# GlcCer 18:1;O2/23:0

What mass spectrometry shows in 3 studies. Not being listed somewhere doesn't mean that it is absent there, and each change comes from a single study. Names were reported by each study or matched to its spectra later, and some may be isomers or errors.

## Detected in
  blood plasma (Canis lupus familiaris) [1 study]
  liver (Mus musculus) [1 study]
  CD4+ T cells (Mus musculus) [1 study]

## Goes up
  prednisolone (3 days) vs before treatment, in blood plasma of fasted adult Beagle dogs in the prednisolone study: 2.2-fold (n=8)
  Th17 conditions vs no added cytokines, wild type, in in vitro differentiated CD4+ T cells from wild-type C57BL/6 mice: 3.9-fold (n=3)

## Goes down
  hepatocyte-specific Fitm2 knockout vs floxed control, in liver of chow-fed mice: 2.1-fold (n=5)